== Usp46, Ubiquitin carboxyl-terminal hydrolase 46, Rattus norvegicus ==

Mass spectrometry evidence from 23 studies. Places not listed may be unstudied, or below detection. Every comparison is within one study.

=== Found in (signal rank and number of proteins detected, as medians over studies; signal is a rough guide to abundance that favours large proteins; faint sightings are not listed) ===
nucleus accumbens — no. 2000 of 5900 (2 studies, 1800 to 2300)
medial prefrontal cortex — no. 1800 of 4500 (1 study)
cerebellum molecular layer — no. 2100 of 5100 (1 study)
lateral septum — no. 1900 of 3800 (1 study)
cerebellar white matter — no. 2300 of 4900 (1 study)
brain — no. 1900 of 3300 (3 studies, 1400 to 3000)
hippocampus — no. 2800 of 5600 (5 studies, 2400 to 5600)
medial amygdala — no. 2500 of 4500 (1 study)
INS-1E cells — no. 4000 of 10000 (1 study)
heart — no. 2900 of 4600 (1 study)
neurointermediate lobe of pituitary — no. 3600 of 7400 (2 studies, 3000 to 4300)
spinal cord — no. 3200 of 5500 (4 studies, 1700 to 4400)
Sertoli cells — no. 3000 of 4400 (1 study)
frontal cortex — no. 3500 of 5800 (2 studies, 3400 to 3700)

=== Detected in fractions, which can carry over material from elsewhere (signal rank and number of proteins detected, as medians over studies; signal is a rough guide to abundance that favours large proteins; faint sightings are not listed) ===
INS-1E cells, nucleus — no. 2200 of 9300 (1 study)
INS-1E cells, membranes — no. 2500 of 9300 (1 study)

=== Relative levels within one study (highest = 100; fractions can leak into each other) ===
fractions of INS-1E cells: nucleus 100, membranes 67, whole 35, cytoplasm 25

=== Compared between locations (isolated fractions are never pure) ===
Rattus norvegicus INS-1E cells; cytoplasm vs total lysate: 1.8× lower (n=3)
Rattus norvegicus INS-1E cells; membrane fraction vs total lysate: 1.5× higher (n=3)
Rattus norvegicus INS-1E cells; nucleus vs total lysate: 2.7× higher (n=3)